## Actin-related protein 2 (ARP2), Oryza sativa

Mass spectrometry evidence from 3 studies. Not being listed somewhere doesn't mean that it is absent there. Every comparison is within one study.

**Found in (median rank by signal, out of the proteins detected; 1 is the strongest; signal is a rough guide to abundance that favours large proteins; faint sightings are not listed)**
leaf (Oryza sativa with Magnaporthe oryzae) — rank 1500 of 2300 (1 study)
leaf — rank 3500 of 7500 (3 studies, 2100 to 4600)
seed — rank 3800 of 6000 (1 study)